**Tmsb4x – Thymosin beta-4, Rattus norvegicus**

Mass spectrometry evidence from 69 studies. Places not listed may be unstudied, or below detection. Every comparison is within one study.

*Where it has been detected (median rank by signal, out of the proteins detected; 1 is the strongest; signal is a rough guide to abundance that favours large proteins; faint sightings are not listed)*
• glomerulus: no. 7 of 6200 (1 study)
• submandibular gland: no. 57 of 4700 (1 study)
• kidney tubules: no. 79 of 5900 (1 study)
• hippocampus: no. 75 of 4600 (6 studies, 3 to 3600)
• colon: no. 110 of 1800 (1 study)
• astrocytes: no. 130 of 2200 (2 studies, 120 to 140)
• spinal dorsal horn: no. 120 of 1700 (1 study)
• retina: no. 93 of 690 (1 study)
• skeletal muscle: no. 220 of 3400 (1 study)
• cerebellar white matter: no. 320 of 4900 (1 study)
• right ventricle: no. 280 of 3200 (2 studies, 220 to 350)
• lung: no. 360 of 5100 (3 studies, 27 to 1200)
• bronchoalveolar lavage fluid: no. 180 of 1100 (1 study)
• bone marrow mesenchymal stromal cells: no. 470 of 7300 (1 study)
• cortical neurons: no. 340 of 3300 (2 studies, 130 to 540)
• heart: no. 430 of 4200 (6 studies, 79 to 760)
• heart ventricle: no. 310 of 2100 (1 study)
• primary hepatocytes: no. 320 of 2200 (1 study)
• spinal cord: no. 530 of 5500 (4 studies, 32 to 2100)
• atrial cardiomyocytes: no. 480 of 4400 (1 study)
• medial prefrontal cortex: no. 490 of 4500 (1 study)
• cerebellum molecular layer: no. 550 of 5100 (1 study)
• medial amygdala: no. 530 of 4500 (1 study)
• spleen: no. 420 of 2600 (1 study)
• ependymal cells: no. 280 of 1100 (1 study)
• right atrium: no. 710 of 5700 (1 study)
• brain: no. 580 of 2800 (7 studies, 130 to 2000)
• kidney: no. 640 of 2900 (5 studies, 330 to 1500)
• left atrium: no. 960 of 5600 (1 study)
• cerebral cortex: no. 860 of 3900 (1 study)
• visual cortex: no. 600 of 1900 (1 study)
• C6 cells: no. 410 of 770 (1 study)
• testis: no. 830 of 3000 (4 studies, 160 to 1900)
• left ventricle: no. 1100 of 5400 (1 study)
• liver: no. 870 of 2700 (8 studies, middle half 460 to 1300)
• muscle: no. 650 of 1400 (1 study)
• cardiac fibroblasts: no. 1000 of 2800 (1 study)
• heart left ventricle: no. 1000 of 2100 (2 studies, 370 to 1700)
• nucleus accumbens: no. 1800 of 5900 (2 studies, 820 to 2800)
• frontal cortex: no. 2100 of 5800 (2 studies, 700 to 3600)
• cardiomyocytes: no. 1800 of 4200 (2 studies, 1700 to 1900)
• trigeminal ganglion: no. 2100 of 4800 (1 study)
• PC12 cells: no. 1900 of 3900 (1 study)
• Sertoli cells: no. 2200 of 4400 (1 study)
• neurointermediate lobe of pituitary: no. 3300 of 7400 (2 studies, 3300 to 3400)

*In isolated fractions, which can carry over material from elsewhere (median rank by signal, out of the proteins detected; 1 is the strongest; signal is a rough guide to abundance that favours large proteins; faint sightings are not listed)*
• NR8383 macrophages, culture medium: no. 10 of 540 (1 study)
• precision-cut lung slices, culture medium: no. 8 of 220 (1 study)
• NR8383 cells, culture medium: no. 17 of 450 (1 study)
• striatum, membranes: no. 270 of 2400 (1 study)
• C6 cells, culture medium: no. 160 of 630 (1 study)
• liver, microsomes: no. 620 of 5400 (1 study)

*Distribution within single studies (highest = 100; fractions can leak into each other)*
• right ventricle 100, right atrium 37, left atrium 23, left ventricle 17
• spleen 100, brain 29, lung 21, kidney 16, down to testis 9
• lung 100, skeletal muscle 23, testis 22, kidney 18

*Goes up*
• angiotumoroids of primary rat breast tumor cells co-cultured with adipose-derived microvascular fragments in low-attachment culture vs spheroids of primary rat breast tumor cells grown in low-attachment culture; angiotumoroid (tumor cells plus microvascular fragments) vs tumor cell spheroid: 1.8-fold (n=4)

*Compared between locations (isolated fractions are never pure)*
• Rattus norvegicus; brain vs liver: 1.8-fold higher (n=3)
• Rattus norvegicus; C6 glioma cells vs astrocytes: 3.9-fold lower (n=11)
• Rattus norvegicus; cardiac fibroblasts vs cardiomyocytes: 3.4-fold higher (n=3)
• femoral bone tissue of rats; defect callus with scaffold vs contralateral bone, diabetic rats, 21 days: 3.3-fold higher (n=4)
• Rattus norvegicus; tubules vs glomeruli, after ex vivo perifusion: 3-fold lower (n=3)
• Rattus norvegicus; lung vs kidney: 5-fold higher (n=4)
• heart tissue of rats; right atrium vs right ventricle: 2.7-fold lower (n=3)

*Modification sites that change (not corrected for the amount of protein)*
• S2 phosphorylation (P62329): differentiated rat L6 myotubes; aripiprazole vs untreated: 1.6-fold higher (n=4)
• S2 phosphorylation (P62329): differentiated rat L6 myotubes; hyperosmotic stress vs untreated: 3.3-fold higher (n=3)
• T23 phosphorylation (P62329): differentiated rat L6 myotubes; thapsigargin vs untreated: 13-fold higher (n=4)
• T23 phosphorylation (P62329): differentiated rat L6 myotubes; hyperosmotic stress vs untreated: 2.4-fold higher (n=3)
• T34 phosphorylation (P62329): differentiated rat L6 myotubes; thapsigargin vs untreated: 3.6-fold higher (n=4)